Title: APZ42_018312 (Muscle-specific protein) in Daphnia magna [A0A164Z3Y8]

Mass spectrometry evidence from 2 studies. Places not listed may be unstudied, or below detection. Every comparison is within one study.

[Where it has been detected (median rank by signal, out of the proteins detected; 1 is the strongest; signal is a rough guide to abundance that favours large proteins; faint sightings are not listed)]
- whole organism  #420 of 2300 (1 study)
- whole body  #1200 of 4400 (1 study)
- gut  #2600 of 5000 (1 study)